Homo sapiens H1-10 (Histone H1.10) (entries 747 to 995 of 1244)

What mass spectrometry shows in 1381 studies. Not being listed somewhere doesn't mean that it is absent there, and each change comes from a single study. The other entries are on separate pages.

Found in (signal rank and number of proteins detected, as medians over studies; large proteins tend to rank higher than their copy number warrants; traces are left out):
* naive pluripotent stem cells | no. 2400 of 4300 (1 study)
* T2 cells | no. 2600 of 4700 (1 study)
* mammary epithelial and breast cancer cell lines | no. 2400 of 4300 (1 study)
* HFFF2 cells (Homo sapiens with Human betaherpesvirus 5) | no. 3100 of 6800 (1 study)
* EGI-1 cells | no. 2900 of 5800 (1 study)
* femoral artery | no. 2300 of 3600 (1 study)
* hepatocyte spheroids | no. 2200 of 3200 (1 study)
* bronchial epithelial cells (Homo sapiens with Severe acute respiratory syndrome coronavirus 2) | no. 2800 of 5400 (1 study)
* RPTEC/TERT1 cells | no. 2400 of 4000 (1 study)
* N/TERT keratinocytes | no. 2700 of 4700 (1 study)
* epidermis of skin equivalent | no. 2400 of 3700 (1 study)
* SCC13 cells | no. 2600 of 4400 (1 study)
* anterior lens capsule | no. 2900 of 5500 (1 study)
* premotor cortex | no. 2400 of 3700 (1 study)
* occipital artery | no. 2600 of 4200 (1 study)
* urothelial cells | no. 3500 of 7500 (1 study)
* AsPC-1 cells | no. 2900 of 5300 (2 studies, 2000 to 3900)
* MUTZ-3 cells | no. 2600 of 4200 (1 study)
* blood | no. 2400 of 3400 (1 study)
* trophoblast stem cells | no. 2900 of 5200 (2 studies, 2900 to 3000)
* HFFF-TERT fibroblasts (Homo sapiens with human cytomegalovirus) | no. 3100 of 5800 (1 study)
* lung microvascular endothelial cells | no. 2800 of 4600 (1 study)
* temporal artery | no. 2700 of 4200 (1 study)
* placenta barrier model | no. 3400 of 7000 (1 study)
* urothelial cells (Homo sapiens with BK polyomavirus) | no. 3600 of 7500 (1 study)
* OV81.2 cells | no. 3500 of 7200 (1 study)
* transplanted colon organoids | no. 2800 of 4700 (1 study)
* entorhinal cortex | no. 2900 of 4800 (1 study)
* bronchial epithelial cells (Homo sapiens with Severe acute respiratory syndrome-related coronavirus) | no. 3100 of 5400 (1 study)
* fibroblasts (Homo sapiens with Human betaherpesvirus 5) | no. 3600 of 6900 (1 study)
* HK-2 cells (Homo sapiens with Severe acute respiratory syndrome coronavirus 2) | no. 2900 of 4300 (1 study)
* renal proximal tubular epithelial cells (Homo sapiens with BK polyomavirus) | no. 3500 of 6400 (1 study)
* tumor pericytes | no. 3400 of 5600 (1 study)
* bladder cancer cell lines | no. 3200 of 4900 (1 study)
* renal proximal tubular epithelial cells | no. 3700 of 6400 (1 study)
* cholangiocytes | no. 4100 of 7500 (1 study)
* MNT-1 cells | no. 3700 of 5800 (2 studies, 2000 to 5300)
* cultured breast cell line | no. 4000 of 6900 (1 study)
* HFFF-TERT fibroblasts (Homo sapiens with Human betaherpesvirus 5) | no. 4300 of 7800 (1 study)
* THP-1 macrophages (Homo sapiens with Vaccinia virus) | no. 4300 of 7200 (1 study)

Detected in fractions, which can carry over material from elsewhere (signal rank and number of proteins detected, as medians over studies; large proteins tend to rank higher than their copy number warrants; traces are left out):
* RPE1 cells, DNA-protein cross-links | no. 43 of 2200 (1 study)
* UL3 cells, acid-soluble proteins | no. 18 of 340 (1 study)
* HAP1 cells, nucleus | no. 83 of 2400 (1 study)
* MDA-MB-231 cells, perchloric acid-soluble fraction | no. 40 of 540 (1 study)
* HEK293F cells, nucleus | no. 140 of 5100 (1 study)
* U2OS cells, chromatin | no. 130 of 4400 (2 studies, 48 to 210)
* kidney organoids, cellular fraction | no. 130 of 4100 (1 study)
* coronary artery endothelial cells, nucleus | no. 71 of 1200 (1 study)
* HEK293 cells, nucleus | no. 74 of 1200 (1 study)
* fetal cortex cerebroids, cellular CHAPS-soluble fraction | no. 110 of 2700 (1 study)
* HL-60 cells, nucleus | no. 92 of 1900 (1 study)
* BEAS-2B cells, nucleus | no. 160 of 3600 (1 study)
* foreskin fibroblasts, nucleus | no. 200 of 4500 (1 study)
* SU-DHL-5 cells, chromatin | no. 190 of 3400 (1 study)
* kidney organoids, extracellular matrix | no. 200 of 3500 (1 study)
* HEK293 cells, polysome fractions 11-20 | no. 160 of 2300 (1 study)
* U2OS cells, nucleus | no. 160 of 2300 (2 studies, 110 to 220)
* MCF7 cells, nucleus | no. 110 of 980 (1 study)
* Jurkat cells, extracellular vesicles | no. 180 of 1600 (1 study)
* U-87 MG cells, histones | no. 79 of 320 (1 study)
* engineered vascular tissue, ECM-enriched extract (guanidine) | no. 400 of 7800 (1 study)
* SH-SY5Y cells, extracellular neuromelanin-like granules | no. 200 of 1900 (1 study)
* HEK293 cells, chromatin | no. 310 of 4500 (1 study)
* PANC-1 cells, cell surface | no. 180 of 1400 (1 study)
* glomerulus, extracellular matrix-enriched fraction | no. 150 of 1100 (1 study)
* REH cells, nucleus | no. 180 of 1400 (1 study)
* RPE-1 cells, cell-derived extracellular matrix | no. 180 of 1200 (1 study)
* RL95-2 cells, extracellular vesicles | no. 190 of 1400 (1 study)
* MDA-MB-231 cells, nucleus | no. 360 of 4600 (1 study)
* HEK293 cells, nucleoplasm | no. 320 of 3700 (2 studies, 120 to 530)
* HEK293 cells, Sarkosyl-soluble fraction | no. 320 of 3300 (1 study)
* U2OS cells, microtubule-enriched residue | no. 290 of 2800 (1 study)
* NGP cells, plasma membrane | no. 410 of 5500 (1 study)
* HEK293 cells, polysome fractions 9-10 | no. 300 of 2900 (1 study)
* fibroblasts, ribosomes | no. 110 of 400 (1 study)
* kidney tubulointerstitium, extracellular matrix-enriched fraction | no. 230 of 1500 (1 study)
* circulating angiogenic cells, culture medium | no. 200 of 1100 (1 study)
* IMR-90 cells, insoluble fraction | no. 520 of 7300 (1 study)
* IMR-5 cells, plasma membrane | no. 440 of 4500 (1 study)
* KBM-7 cells, chromatin | no. 380 of 3200 (1 study)
* LoVo cells, extracellular vesicles | no. 300 of 2000 (1 study)
* HEK293 cells, exported nanoparticle-condensate complexes | no. 350 of 2500 (1 study)
* Jurkat cells, nucleus | no. 320 of 1900 (1 study)
* HEK293 cells, mitochondria | no. 630 of 7000 (2 studies, 250 to 1000)
* HCT116 cells, nucleoli | no. 240 of 970 (1 study)
* Huh7 cells, polysomes | no. 240 of 990 (1 study)
* U2OS cells, SDS-insoluble fraction | no. 250 of 1000 (1 study)
* BLaER1 cells, chromatin | no. 540 of 4800 (1 study)
* K562 cells, lysosomes | no. 490 of 3700 (1 study)
* MCF7 cells, membrane and organelle fraction | no. 340 of 1800 (1 study)
* A549 cells, nucleus | no. 320 of 1500 (1 study)
* cerebral cortex, microvessels | no. 670 of 6100 (1 study)
* HEK293F cells, sucrose cushion pellet | no. 390 of 2000 (1 study)
* MIA PaCa-2 cells, cell surface | no. 320 of 1300 (1 study)
* Huh7 cells, nucleus | no. 580 of 4200 (1 study)
* neuroblastoma xenograft, plasma membrane | no. 590 of 4300 (1 study)
* NB-EBC1 cells, plasma membrane | no. 650 of 5000 (1 study)
* HEK293T cells, microsomes | no. 740 of 6400 (1 study)
* Huh7 cells, polysomes (Homo sapiens with Poliovirus) | no. 300 of 990 (1 study)
* iPSC-derived motor neurons, synaptosomes | no. 540 of 3300 (1 study)
* NBL-S cells, plasma membrane | no. 670 of 4800 (1 study)
* fetal cortex cerebroids, soluble ECM fraction | no. 510 of 2800 (1 study)
* RPE1 cells, chromatin | no. 670 of 4600 (1 study)
* MM.1S cells, cell surface | no. 570 of 2900 (1 study)
* 16HBE14o- cells, microvesicles | no. 650 of 3800 (1 study)
* SH-SY5Y cells, cell surface | no. 510 of 2300 (1 study)
* fibroblasts, nucleus (Homo sapiens with Murine respirovirus) | no. 920 of 6600 (1 study)
* Kelly cells, plasma membrane | no. 660 of 3400 (1 study)
* fibroblasts, nucleus | no. 940 of 6600 (1 study)
* HEK293F cells, cytoplasm | no. 890 of 5700 (1 study)
* NCI-H358 tumoroids, extracellular matrix extract | no. 590 of 2500 (1 study)
* AMO-1 cells, cell surface | no. 680 of 3400 (1 study)
* pancreatic cancer cell lines, nucleus | no. 660 of 2800 (1 study)
* AC16 cells, extracellular vesicles | no. 580 of 2000 (1 study)
* HEK293 cells, soluble fraction | no. 840 of 4200 (1 study)
* C91/PL cells, virions (Homo sapiens with Human T-lymphotropic virus 1) | no. 600 of 2100 (1 study)
* HCT116 cells, nucleus | no. 790 of 3500 (3 studies, 540 to 1200)
* MIA PaCa-2 cells, membranes | no. 650 of 2300 (1 study)
* engineered vascular tissue, soluble extract | no. 1200 of 8100 (1 study)
* glioblastoma cells, mitochondria-associated membranes | no. 1200 of 7500 (1 study)
* H1299 cells, nuclear inclusions | no. 810 of 3300 (1 study)
* SH-SY5Y cells, plasma membrane | no. 990 of 4600 (1 study)
* metastatic melanoma tissue, extracellular vesicles | no. 1200 of 6000 (1 study)
* NLF cells, plasma membrane | no. 990 of 4300 (1 study)
* HEK293F cells, cytosol | no. 830 of 2900 (1 study)
* HEK293F cells, microsomes | no. 970 of 3500 (1 study)
* rhabdomyosarcoma cells, membranes | no. 1100 of 4500 (1 study)
* U2OS cells, mitochondria-enriched membranes | no. 1000 of 3900 (1 study)
* SK-N-BE(2)-C cells, plasma membrane | no. 1200 of 4900 (1 study)
* NCCIT cells, membranes | no. 1000 of 3400 (1 study)
* iPSC-derived cardiac fibroblast matrix, decellularized extracellular matrix | no. 1300 of 5700 (1 study)
* HEK293T cells, extracellular vesicles | no. 1200 of 4200 (1 study)
* LAPC-4 cells, extracellular vesicles | no. 1500 of 5600 (1 study)
* HBEC34-KT cells, culture medium | no. 1400 of 5000 (1 study)
* naive pluripotent stem cells, chromatin | no. 1500 of 5600 (1 study)

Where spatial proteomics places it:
* nucleus | U2OS cells, liver, SGBS adipocytes
* chromatin | U2OS cells, THP-1 cells, A549 cells

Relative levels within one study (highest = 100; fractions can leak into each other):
* MCF7 cells 100, HCC70 cells 94, HCC1569 cells 68, LCC2 cells 67, down to HCC1937 cells 42
* MCF7 cells 100, HCC1419 cells 54, CAL-51 cells 49, T47D cells 46, down to HCC38 cells 35
* neural progenitor cells 100, cortical neurons 94, induced pluripotent stem cells 14
* Kupffer cells 100, liver sinusoidal endothelial cells 10, hepatocytes 8, hepatic stellate cells 3
* embryoid bodies 100, foreskin fibroblasts 38, induced pluripotent stem cells 26
* HT-29 cells 100, RKO cells 83, induced pluripotent stem cells 57
* embryoid bodies 100, embryonic stem cells 42, foreskin fibroblasts 29
* embryoid bodies 100, embryonic stem cells 51, foreskin fibroblasts 41
* ML-2 cells 100, OCI-AML2 cells 76, OCI-AML5 cells 74, Kasumi-1 cells 66, down to UT-7 cells 4
* RPMI-7951 cells 100, A375 cells 94, SH-4 cells 52, SK-MEL-1 cells 45, down to G-361 cells 26
* COG-LL-355h cells 100, COG-LL-319h cells 88, COG-LL-402h cells 82, Kasumi-9 cells 78, down to COG-LL-356h cells 27
* TT cells 100, COR-L24 cells 99, KYSE-270 cells 89, SU.86.86 cells 25
* embryonic stem cells 100, foreskin fibroblasts 64
* lateral ganglionic eminence 100, medial ganglionic eminence 90, dorsal subventricular zone 48, cerebral cortex 42, down to spinal cord 6
* induced pluripotent stem cells 100, HUVEC 13, iPSC-derived endothelial cells 9
* stromal vascular fraction 100, white adipose tissue 37, adipocytes 5
* U2OS cells 100, HEK293T cells 52, HCT116 cells 43, RPE1 cells 37
* HepG2 cells 100, SNU-387 cells 99, PH5CH hepatocytes 93, HuH-6 cells 79, down to HLE cells 12
* K562 cells 100, MCF7 cells 92, A431 cells 86, Jurkat cells 61, down to SK-MEL-2 cells 15
* MIA PaCa-2 cells 100, Panc 10.05 cells 94, HPAC cells 78, SW1990 cells 61, down to PANC-1 cells 21
* PH5CM-LTb1 cells 100, HepG2 cells 73, SNU-387 cells 72, PH5CH-LTm cells 70, down to HLE cells 9
* NCI-H1437 cells culture medium 100, NCI-H23 cells culture medium 51, NCI-H1975 cells culture medium 45
* NBL-S cells 100, SH-SY5Y cells 50, NLF cells 36
* GIN8 cells 100, GIN28 cells 55, GIN31 cells 51, astrocytes 41
* NIH:OVCAR-3 cells 100, OVSAHO cells 56, IGROV1 cells 35, SK-OV-3 cells 35, down to KURAMOCHI cells 11
* K562 cells 100, NOMO-1 cells 45, MOLM-16 cells 12
* fractions of HEK293T cells: microsomes 100, SEC61b-positive ER membrane vesicles 46, whole 18
* fractions of MDA-MB-231 cells: small extracellular vesicles 100, blebbisomes 18, large extracellular vesicles 5, motile vesicles 5

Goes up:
* gemcitabine plus JNK-IN-8 vs gemcitabine alone, in human A375 melanoma cells: 2.5-fold (n=3)
* TGS1 knockdown vs control shRNA, in human acute myeloid leukaemia cells: 2-fold (n=3)
* interferon-gamma vs untreated, in immortalized fetal human astrocytes (SV40): 1.8-fold (n=3)
* SARS-CoV-2 infection vs mock, in primary human brain astrocytes cultured from healthy cortical tissue: 1.4-fold (n=3)
* HIV-1 and SARS-CoV-2 co-infection vs mock, in primary human brain astrocytes cultured from healthy cortical tissue: 1.9-fold (n=3)
* MitoQ vs untreated, in human BE(2)-C MYCN-amplified neuroblastoma cells: 1.6-fold (n=3)
* 24 h after induction vs uninduced, both DMSO vehicle, in chromatin fraction of human BLaER1 cells: 1.5-fold (n=3)
* ulipristal acetate (12 weeks) vs before treatment, in laser-capture microdissected lobular epithelium and peri-lobular stroma from breast tissue of premenopausal women: 2-fold (n=4)
* RS-35d (20 µM, 24 h) vs DMSO vehicle, in human BxPC-3 pancreatic ductal adenocarcinoma cells: 2.1-fold (n=3)
* 3D culture vs 2D culture, in human C3A hepatocellular carcinoma cells: 2-fold (n=3)
* ancestral SARS-CoV-2 (3 days) vs not infected, in human Calu-3 lung adenocarcinoma cells: 1.4-fold (n=3)
* alpha variant SARS-CoV-2 (3 days) vs not infected, in human Calu-3 lung adenocarcinoma cells: 1.3-fold (n=3)
* ancestral SARS-CoV-2 (7 days) vs UV-inactivated ancestral virus, in human Calu-3 lung adenocarcinoma cells: 1.4-fold (n=3)
* ancestral SARS-CoV-2 (7 days) vs not infected, in human Calu-3 lung adenocarcinoma cells: 1.4-fold (n=3)
* tazemetostat vs DMSO, wild-type HIV-1 infection, in human CD4+ T cells infected in vitro with wild-type HIV-1: 2-fold (n=6)
* day 25 vs day 0 of differentiation, in human cerebral organoids derived from stem cells: 2.8-fold (n=4)
* day 43 vs day 0 of differentiation, in human cerebral organoids derived from stem cells: 1.4-fold (n=4)
* cortical organoids (IDMA medium) vs undifferentiated iPSCs, in 10-week cortical organoids differentiated from human induced pluripotent stem cells vs human induced pluripotent stem cells (UCLiOO017-A-1 line): 5.7-fold (n=3)
* Torin vs DMSO, in cultured human cells (FamC set): 1.6-fold (n=4)
* Torin vs DMSO, in cultured human cells (FamB set): 1.5-fold (n=4)
* STM METTL3 inhibitor vs DMSO, in cultured human cells: 1.5-fold (n=4)
* cysteine vs untreated, in human cultured cells: 2-fold (n=3)
* GC7 vs untreated, in human DU145 prostate cancer cells: 1.9-fold (n=3)
* embryoid bodies vs iPSCs, in embryoid bodies differentiated from human hi12 iPSCs vs human hi12 induced pluripotent stem cells: 3.7-fold (n=3)
* embryoid body differentiation vs undifferentiated stem cells, in embryoid bodies differentiated from human H9 embryonic stem cells vs human H9 embryonic stem cells: 2.4-fold (n=3)
* embryoid body differentiation vs undifferentiated stem cells, in embryoid bodies differentiated from human HS980 embryonic stem cells vs human HS980 embryonic stem cells: 1.9-fold (n=3)
* polychromatophilic stage vs late basophilic stage, in FACS-sorted erythroid cells from in vitro differentiation of human CD34+ hematopoietic stem and progenitor cells: 2.7-fold (n=4)
* orthochromatic stage vs polychromatophilic stage, in FACS-sorted erythroid cells from in vitro differentiation of human CD34+ hematopoietic stem and progenitor cells: 1.8-fold (n=4)
* active eosinophilic esophagitis vs controls without active disease, in esophageal biopsies from people: 1.5-fold (n=15)
* Barrett's esophagus vs normal esophagus, in esophageal biopsies from humans: 2-fold (n=5)
* Barth syndrome vs non-failing donors, in left ventricular heart tissue of humans: 2-fold (n=13)
* MRPS27 knockout vs wild type, in human HEK293 cells: 2.3-fold (n=4)
* MRPS31 knockout vs wild type, in human HEK293 cells: 2-fold (n=4)
* chronic heat stress 39 °C for 1 day vs 37 °C, wild type, in human HEK293T cells: 1.5-fold (n=3)
* TSPAN3 overexpression vs CD63 overexpression, in extracellular vesicles from human HEK-293T cells: 25-fold (n=3)
* cPDS vs untreated, in human HEK293T cells: 1.5-fold (n=5)
* DMAC1 knockout vs wild type, in human HEK293T cells: 1.5-fold (n=3)
* diclofenac plus interleukin-6 vs interleukin-6 alone, in human HepG2 hepatoma cells: 1.7-fold (n=3)
* acetaminophen vs DMSO vehicle, in human HepG2 hepatoma cells: 1.6-fold (n=3)
* diclofenac vs DMSO vehicle, in human HepG2 hepatoma cells: 1.9-fold (n=3)
* HK83 Δhcp vs wild-type HK83, both with A. actinomycetemcomitans JP2, in immortalized human gingival keratinocyte HGEK-16 cells: 1.8-fold (n=6)
* HK83 Δtle5 Δglh vs wild-type HK83, both with A. actinomycetemcomitans JP2, in immortalized human gingival keratinocyte HGEK-16 cells: 1.7-fold (n=6)
* ATRA (10 µM, 72 h) vs no ATRA, wild type, in human HL-60 cells: 2.9-fold (n=2)
* 50 µM mitragynine (24 h) vs DMSO vehicle, in human HT-29 colorectal adenocarcinoma cells: 1.8-fold (n=5)
* Ngn2-induced neurons (18 days) vs hiPSCs, in human hiPSC-derived Ngn2-induced neurons vs human hiPSCs: 52-fold (n=2)
* day 2 vs day 0 of neuronal differentiation, in H9 human embryonic stem cells differentiating into induced neurons by NGN2 induction: 2.6-fold (n=2)
* day 4 vs day 0 of neuronal differentiation, in H9 human embryonic stem cells differentiating into induced neurons by NGN2 induction: 4-fold (n=2)
* day 6 vs day 0 of neuronal differentiation, in H9 human embryonic stem cells differentiating into induced neurons by NGN2 induction: 5.3-fold (n=2)
* day 8 vs day 0 of neuronal differentiation, in H9 human embryonic stem cells differentiating into induced neurons by NGN2 induction: 3.3-fold (n=2); this study has 2 more such comparisons
* day 7 of neuronal induction vs undifferentiated iPSCs, in human iPSC-derived cells carrying doxycycline-inducible NGN2, cultured feeder-free: 4.5-fold (n=3)
* day 14 of neuronal induction vs undifferentiated iPSCs, in human iPSC-derived cells carrying doxycycline-inducible NGN2, cultured feeder-free: 5.4-fold (n=3)
* iPSC 201B7 vs parental dermal fibroblasts, in human induced pluripotent stem cells 201B7 vs human dermal fibroblasts HDF1388 in culture: 2.5-fold (n=3)
* aneurysm tissue without thrombus vs control aorta, in infrarenal abdominal aorta tissue from human adults: 3.1-fold (n=5)
* day 3 of neuronal differentiation vs undifferentiated iPSCs, in human KOLF2.1J iPSCs differentiated into neurons in culture: 4.3-fold (n=5)
* day 7 of neuronal differentiation vs undifferentiated iPSCs, in human KOLF2.1J iPSCs differentiated into neurons in culture: 7-fold (n=5)
* day 10 of neuronal differentiation vs undifferentiated iPSCs, in human KOLF2.1J iPSCs differentiated into neurons in culture: 4.7-fold (n=5)
* day 14 of neuronal differentiation vs undifferentiated iPSCs, in human KOLF2.1J iPSCs differentiated into neurons in culture: 3.7-fold (n=5); this study has 2 more such comparisons
* day 1 vs day 0 of doxycycline-induced NGN3 differentiation, in human NGN3-inducible iPSC-derived neurons (NGN3m line) differentiated in culture: 1.6-fold (n=3)
* day 3 vs day 0 of doxycycline-induced NGN3 differentiation, in human NGN3-inducible iPSC-derived neurons (NGN3m line) differentiated in culture: 2.4-fold (n=3)
* day 5 vs day 0 of doxycycline-induced NGN3 differentiation, in human NGN3-inducible iPSC-derived neurons (NGN3m line) differentiated in culture: 4.2-fold (n=3)
* day 5 vs day 3 of doxycycline-induced NGN3 differentiation, in human NGN3-inducible iPSC-derived neurons (NGN3m line) differentiated in culture: 1.5-fold (n=3)
* day 11 of differentiation vs day 0 iPSCs, in human Ff-I01 iPSCs differentiated into hepatocyte-like cells in 2D culture: 1.4-fold (n=3)
* PMA vs untreated, in SNORD127-inactivated cells, in human K562 cells with SNORD127 gene inactivated: 2.1-fold (n=3)
* PMA vs untreated, in SNORD98-inactivated cells, in human K562 cells with SNORD98 gene inactivated: 1.9-fold (n=4)
* PMA vs untreated, in SNORD91A-inactivated cells, in human K562 cells with SNORD91A gene inactivated: 1.9-fold (n=4)
* differentiation day 1 (24 h) vs proliferating myoblasts (day -1), in immortalized human KM155C25 skeletal muscle satellite cells: 1.4-fold (n=3)
* differentiation day 2 (48 h) vs proliferating myoblasts (day -1), in immortalized human KM155C25 skeletal muscle satellite cells: 1.7-fold (n=3)
* differentiation day 4 (96 h) vs proliferating myoblasts (day -1), in immortalized human KM155C25 skeletal muscle satellite cells: 1.3-fold (n=3)
* lymphocyte-rich hepatocellular carcinoma vs adjacent normal tissue, in formalin-fixed paraffin-embedded liver tissue from patients with hepatocellular carcinoma: 1.6-fold (n=13)
* compound T (48 h) vs DMSO, in human LNCaP cells: 1.9-fold (n=3)
* day 15 of differentiation vs day 0, wild type, in human LUHMES cells differentiated towards neurons in culture: 2.8-fold (n=3)
* large cell neuroendocrine carcinoma vs adenocarcinoma, in early-stage non-small cell lung cancer tumours: 1.4-fold (n=10)
* coculture with M1B26 cells (bulk red cells) vs MCF10A cells alone, in FACS-sorted red-labelled human MCF10A breast epithelial cells: 2-fold (n=5)
* co-culture with neural progenitor cells vs spheroids alone, in human MCF-7 breast cancer cells FACS-sorted from 3D spheroids: 1.4-fold (n=4)
* human plasma-like medium vs conventional DMEM, both in 2D culture, in human MCF-7 breast cancer cells: 1.7-fold (n=4)
* long-term estrogen-deprived (LTED) vs parental, both serum-starved and unstimulated, in human MCF7 breast cancer cells: 1.6-fold (n=3)
* long-term estrogen-deprived (LTED) cells in their own estrogen-free medium vs parental cells in normal medium, in human MCF7 breast cancer cells: 1.6-fold (n=3)
* long-term estrogen deprivation vs parental regular medium, in human MCF7 breast cancer cells: 1.7-fold (n=3)
* CD44 siRNA knockdown vs control, in human MDA-MB-231 breast cancer cells: 1.6-fold (n=3)
* wild-type FLI1 overexpression vs empty vector, in human MEG-01 megakaryoblastic cells: 1.7-fold (n=4)
* day 2 vs day 0 of adipogenic induction, no inhibitor, in human mesenchymal stem cells during induced adipogenic differentiation: 4.4-fold (n=3)
* pomalidomide (24 h) vs DMSO, in human MM.1S multiple myeloma cells: 1.3-fold (n=2)
* palbociclib (24 h) vs DMSO, in human MM.1S multiple myeloma cells: 1.4-fold (n=2)
* YKL-06-102 (24 h) vs DMSO, in human MM.1S multiple myeloma cells: 1.6-fold (n=2)